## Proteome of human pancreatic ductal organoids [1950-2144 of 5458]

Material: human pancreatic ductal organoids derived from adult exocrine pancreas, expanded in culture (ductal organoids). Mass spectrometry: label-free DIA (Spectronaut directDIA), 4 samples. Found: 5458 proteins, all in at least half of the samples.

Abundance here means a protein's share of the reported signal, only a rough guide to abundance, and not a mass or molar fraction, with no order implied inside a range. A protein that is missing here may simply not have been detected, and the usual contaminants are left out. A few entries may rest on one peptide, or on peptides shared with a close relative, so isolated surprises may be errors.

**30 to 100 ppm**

| Gene | Protein id | Name |
| --- | --- | --- |
| ABHD11 | Q8NFV4 | sn-1-specific diacylglycerol lipase ABHD11 |
| ACSS1 | Q9NUB1 | Acetyl-coenzyme A synthetase 2-like, mitochondrial |
| ACTL6A | O96019 | Actin-like protein 6A |
| ADH6 | P28332 | Alcohol dehydrogenase 6 |
| AGPAT5 | Q9NUQ2 | 1-acyl-sn-glycerol-3-phosphate acyltransferase epsilon |
| AIFM2 | Q9BRQ8 | Ferroptosis suppressor protein 1 |
| ANKMY2 | Q8IV38 | Ankyrin repeat and MYND domain-containing protein 2 |
| AP2A1 | O95782 | AP-2 complex subunit alpha-1 |
| AP3M1 | Q9Y2T2 | AP-3 complex subunit mu-1 |
| AP3S1 | Q92572 | AP-3 complex subunit sigma-1 |
| ARFGAP2 | Q8N6H7 | ADP-ribosylation factor GTPase-activating protein 2 |
| ARFIP2 | P53365 | Arfaptin-2 |
| ARHGAP12 | Q8IWW6 | Rho GTPase-activating protein 12 |
| ARL3 | P36405 | ADP-ribosylation factor-like protein 3 |
| ARL6IP1 | Q15041 | ADP-ribosylation factor-like protein 6-interacting protein 1 |
| ARL8B | Q9NVJ2 | ADP-ribosylation factor-like protein 8B |
| ARPC1A | Q92747 | Actin-related protein 2/3 complex subunit 1A |
| ARPP19 | P56211 | cAMP-regulated phosphoprotein 19 |
| ASS1 | P00966 | Argininosuccinate synthase |
| ATXN10 | Q9UBB4 | Ataxin-10 |
| BAG2 | O95816 | BAG family molecular chaperone regulator 2 |
| BAG6 | P46379 | Large proline-rich protein BAG6 |
| BCAS1 | O75363 | Breast carcinoma-amplified sequence 1 |
| BCL2L1 | Q07817 | Bcl-2-like protein 1 |
| BLVRA | P53004 | Biliverdin reductase A |
| BPHL | Q86WA6 | Serine hydrolase BPHL |
| BROX | Q5VW32 | BRO1 domain-containing protein BROX |
| BTF3 | P20290 | Transcription factor BTF3 |
| BYSL | Q13895 | Bystin |
| CA12 | O43570 | Carbonic anhydrase 12 |
| CANT1 | Q8WVQ1 | Soluble calcium-activated nucleotidase 1 |
| CD46 | P15529 | Membrane cofactor protein |
| CD55 | P08174 | Complement decay-accelerating factor |
| CD58 | P19256 | Lymphocyte function-associated antigen 3 |
| CDC42EP1 | Q00587 | Cdc42 effector protein 1 |
| CDCP1 | Q9H5V8 | CUB domain-containing protein 1 |
| CEPT1 | Q9Y6K0 | Choline/ethanolaminephosphotransferase 1 |
| CHMP1A | Q9HD42 | Charged multivesicular body protein 1a |
| CHMP5 | Q9NZZ3 | Charged multivesicular body protein 5 |
| CISD3 | P0C7P0 | CDGSH iron-sulfur domain-containing protein 3, mitochondrial |
| CMC1 | Q7Z7K0 | COX assembly mitochondrial protein homolog |
| COASY | Q13057 | Bifunctional coenzyme A synthase |
| COG1 | Q8WTW3 | Conserved oligomeric Golgi complex subunit 1 |
| COG4 | Q9H9E3 | Conserved oligomeric Golgi complex subunit 4 |
| COPG2 | Q9UBF2 | Coatomer subunit gamma-2 |
| COX7A2L | O14548 | Cytochrome c oxidase subunit 7A2-like, mitochondrial |
| CTNNBL1 | Q8WYA6 | Beta-catenin-like protein 1 |
| CTSA | P10619 | Lysosomal protective protein |
| CTSZ | Q9UBR2 | Cathepsin Z |
| CUL1 | Q13616 | Cullin-1 |
| CUL3 | Q13618 | Cullin-3 |
| CUL4B | Q13620 | Cullin-4B |
| DDI2 | Q5TDH0 | Protein DDI1 homolog 2 |
| DDX21 | Q9NR30 | Nucleolar RNA helicase 2 |
| DDX27 | Q96GQ7 | Probable ATP-dependent RNA helicase DDX27 |
| DERL2 | Q9GZP9 | Derlin-2 |
| DHRS4 | Q9BTZ2 | Dehydrogenase/reductase SDR family member 4 |
| DUSP3 | P51452 | Dual specificity protein phosphatase 3 |
| EEA1 | Q15075 | Early endosome antigen 1 |
| EPS15L1 | Q9UBC2 | Epidermal growth factor receptor substrate 15-like 1 |
| EPS8L1 | Q8TE68 | Epidermal growth factor receptor kinase substrate 8-like protein 1 |
| EXOC4 | Q96A65 | Exocyst complex component 4 |
| FAHD2A | Q96GK7 | Oxaloacetate tautomerase FAHD2A, mitochondrial |
| FAM136A | Q96C01 | Protein FAM136A |
| FLOT1 | O75955 | Flotillin-1 |
| FLOT2 | Q14254 | Flotillin-2 |
| FOXRED1 | Q96CU9 | FAD-dependent oxidoreductase domain-containing protein 1 |
| FUCA2 | Q9BTY2 | Plasma alpha-L-fucosidase |
| GALNT12 | Q8IXK2 | Polypeptide N-acetylgalactosaminyltransferase 12 |
| GBF1 | Q92538 | Golgi-specific brefeldin A-resistance guanine nucleotide exchange factor 1 |
| GCA | P28676 | Grancalcin |
| GGA1 | Q9UJY5 | ADP-ribosylation factor-binding protein GGA1 |
| GIGYF2 | Q6Y7W6 | GRB10-interacting GYF protein 2 |
| GIPC2 | Q8TF65 | PDZ domain-containing protein GIPC2 |
| GLB1 | P16278 | Beta-galactosidase |
| GLDC | P23378 | Glycine dehydrogenase (decarboxylating), mitochondrial |
| GM2A | P17900 | Ganglioside GM2 activator |
| GMPR2 | Q9P2T1 | GMP reductase 2 |
| GNPDA2 | Q8TDQ7 | Glucosamine-6-phosphate deaminase 2 |
| GOLPH3 | Q9H4A6 | Golgi phosphoprotein 3 |
| GSTT1 | P30711 | Glutathione S-transferase theta-1 |
| HAGH | Q16775 | Hydroxyacylglutathione hydrolase, mitochondrial |
| HMBS | P08397 | Porphobilinogen deaminase |
| HS1BP3 | Q53T59 | HCLS1-binding protein 3 |
| IDH3B | O43837 | Isocitrate dehydrogenase [NAD] subunit beta, mitochondrial |
| IFI30 | P13284 | Gamma-interferon-inducible lysosomal thiol reductase |
| IMPDH1 | P20839 | Inosine-5'-monophosphate dehydrogenase 1 |
| ITGA3 | P26006 | Integrin alpha-3 |
| ITPR2 | Q14571 | Inositol 1,4,5-trisphosphate-gated calcium channel ITPR2 |
| KIAA0319L | Q8IZA0 | Dyslexia-associated protein KIAA0319-like protein |
| KIFBP | Q96EK5 | KIF-binding protein |
| KRAS | P01116 | GTPase KRas |
| LAMB1 | P07942 | Laminin subunit beta-1 |
| LPP | Q93052 | Lipoma-preferred partner |
| LRATD2 | Q96KN1 | Protein LRATD2 |
| LRCH1 | Q9Y2L9 | Leucine-rich repeat and calponin homology domain-containing protein 1 |
| LRPAP1 | P30533 | Alpha-2-macroglobulin receptor-associated protein |
| LSM8 | O95777 | U6 snRNA-associated Sm-like protein LSm8 |
| MAOA | P21397 | Amine oxidase [flavin-containing] A |
| MARK2 | Q7KZI7 | Serine/threonine-protein kinase MARK2 |
| METAP2 | P50579 | Methionine aminopeptidase 2 |
| MGAT5 | Q09328 | Alpha-1,6-mannosylglycoprotein 6-beta-N-acetylglucosaminyltransferase A |
| MIA2 | Q96PC5 | Melanoma inhibitory activity protein 2 |
| MIPEP | Q99797 | Mitochondrial intermediate peptidase |
| MLPH | Q9BV36 | Melanophilin |
| MOB4 | Q9Y3A3 | MOB-like protein phocein |
| MPC1 | Q9Y5U8 | Mitochondrial pyruvate carrier 1 |
| MRPL13 | Q9BYD1 | Large ribosomal subunit protein uL13m |
| MRPL15 | Q9P015 | Large ribosomal subunit protein uL15m |
| MRPL22 | Q9NWU5 | Large ribosomal subunit protein uL22m |
| MRPL34 | Q9BQ48 | Large ribosomal subunit protein bL34m |
| MRPL49 | Q13405 | Large ribosomal subunit protein mL49 |
| MRPS33 | Q9Y291 | Small ribosomal subunit protein mS33 |
| MT-CO1 | P00395 | Cytochrome c oxidase subunit 1 |
| MTX1 | Q13505 | Metaxin-1 |
| MYD88 | Q99836 | Myeloid differentiation primary response protein MyD88 |
| NADK2 | Q4G0N4 | NAD kinase 2, mitochondrial |
| NAT10 | Q9H0A0 | RNA cytidine acetyltransferase |
| NCBP1 | Q09161 | Nuclear cap-binding protein subunit 1 |
| NCKAP1 | Q9Y2A7 | Nck-associated protein 1 |
| NDUFA11 | Q86Y39 | NADH dehydrogenase [ubiquinone] 1 alpha subcomplex subunit 11 |
| NDUFA12 | Q9UI09 | NADH dehydrogenase [ubiquinone] 1 alpha subcomplex subunit 12 |
| NDUFS4 | O43181 | NADH dehydrogenase [ubiquinone] iron-sulfur protein 4, mitochondrial |
| NFKB1 | P19838 | Nuclear factor NF-kappa-B p105 subunit |
| NLN | Q9BYT8 | Neurolysin, mitochondrial |
| NMT1 | P30419 | Glycylpeptide N-tetradecanoyltransferase 1 |
| NPLOC4 | Q8TAT6 | Nuclear protein localization protein 4 homolog |
| NPM3 | O75607 | Nucleoplasmin-3 |
| NT5DC1 | Q5TFE4 | 5'-nucleotidase domain-containing protein 1 |
| NUDCD2 | Q8WVJ2 | NudC domain-containing protein 2 |
| NUDT8 | Q8WV74 | Mitochondrial coenzyme A diphosphatase NUDT8 |
| OXA1L | Q15070 | Mitochondrial inner membrane protein OXA1L |
| PALLD | Q8WX93 | Palladin |
| PCYOX1 | Q9UHG3 | Prenylcysteine oxidase 1 |
| PDCD11 | Q14690 | Protein RRP5 homolog |
| PDCD5 | O14737 | Programmed cell death protein 5 |
| PDK1 | Q15118 | [Pyruvate dehydrogenase (acetyl-transferring)] kinase isozyme 1, mitochondrial |
| PEPD | P12955 | Xaa-Pro dipeptidase |
| PEX12 | O00623 | Peroxisome assembly protein 12 |
| PGPEP1 | Q9NXJ5 | Pyroglutamyl-peptidase 1 |
| PICALM | Q13492 | Phosphatidylinositol-binding clathrin assembly protein |
| POTEI | P0CG38 | POTE ankyrin domain family member I |
| PPM1G | O15355 | Protein phosphatase 1G |
| PPP3CB | P16298 | Serine/threonine-protein phosphatase 2B catalytic subunit beta isoform |
| PRPS1 | P60891 | Ribose-phosphate pyrophosphokinase 1 |
| PRPSAP1 | Q14558 | Phosphoribosyl pyrophosphate synthase-associated protein 1 |
| PSMC1 | P62191 | 26S proteasome regulatory subunit 4 |
| PSMF1 | Q92530 | Proteasome inhibitor PI31 subunit |
| PTGES2 | Q9H7Z7 | Prostaglandin E synthase 2 |
| RAB11FIP1 | Q6WKZ4 | Rab11 family-interacting protein 1 |
| RAB3B | P20337 | Ras-related protein Rab-3B |
| RAB43 | Q86YS6 | Ras-related protein Rab-43 |
| RAP1GDS1 | P52306 | Rap1 GTPase-GDP dissociation stimulator 1 |
| RNMT | O43148 | mRNA cap guanine-N(7) methyltransferase |
| ROMO1 | P60602 | Reactive oxygen species modulator 1 |
| RPA1 | P27694 | Replication protein A 70 kDa DNA-binding subunit |
| SBDS | Q9Y3A5 | Ribosome maturation protein SBDS |
| SEC11C | Q9BY50 | Signal peptidase complex catalytic subunit SEC11C |
| SEC23IP | Q9Y6Y8 | SEC23-interacting protein |
| SEPTIN10 | Q9P0V9 | Septin-10 |
| SERPINA3 | P01011 | Alpha-1-antichymotrypsin |
| SGSM3 | Q96HU1 | Small G protein signaling modulator 3 |
| SH3GL1 | Q99961 | Endophilin-A2 |
| SIGMAR1 | Q99720 | Sigma non-opioid intracellular receptor 1 |
| SLC12A4 | Q9UP95 | Solute carrier family 12 member 4 |
| SLC25A11 | Q02978 | Mitochondrial 2-oxoglutarate/malate carrier protein |
| SLC35A4 | L0R6Q1 | SLC35A4 upstream open reading frame protein |
| SLC39A7 | Q92504 | Zinc transporter SLC39A7 |
| SLC7A11 | Q9UPY5 | Cystine/glutamate transporter |
| SMDT1 | Q9H4I9 | Essential MCU regulator, mitochondrial |
| SNAP29 | O95721 | Synaptosomal-associated protein 29 |
| SNTB2 | Q13425 | Beta-2-syntrophin |
| SNX1 | Q13596 | Sorting nexin-1 |
| SPAG9 | O60271 | C-Jun-amino-terminal kinase-interacting protein 4 |
| SPTLC2 | O15270 | Serine palmitoyltransferase 2 |
| SRC | P12931 | Proto-oncogene tyrosine-protein kinase Src |
| SRSF10 | O75494 | Serine/arginine-rich splicing factor 10 |
| STK24 | Q9Y6E0 | Serine/threonine-protein kinase 24 |
| SURF1 | Q15526 | Surfeit locus protein 1 |
| TBCB | Q99426 | Tubulin-folding cofactor B |
| TEX264 | Q9Y6I9 | Testis-expressed protein 264 |
| THUMPD1 | Q9NXG2 | THUMP domain-containing protein 1 |
| TKFC | Q3LXA3 | Triokinase/FMN cyclase |
| TMEM115 | Q12893 | Transmembrane protein 115 |
| TSPAN1 | O60635 | Tetraspanin-1 |
| UACA | Q9BZF9 | Uveal autoantigen with coiled-coil domains and ankyrin repeats |
| UBA5 | Q9GZZ9 | Ubiquitin-like modifier-activating enzyme 5 |
| UBTF | P17480 | Nucleolar transcription factor 1 |
| UBXN1 | Q04323 | UBX domain-containing protein 1 |
| UFSP2 | Q9NUQ7 | Ufm1-specific protease 2 |
| VPS28 | Q9UK41 | Vacuolar protein sorting-associated protein 28 homolog |
| VPS36 | Q86VN1 | Vacuolar protein-sorting-associated protein 36 |
| WBP2 | Q969T9 | WW domain-binding protein 2 |
| YIPF4 | Q9BSR8 | Protein YIPF4 |
| ZYX | Q15942 | Zyxin |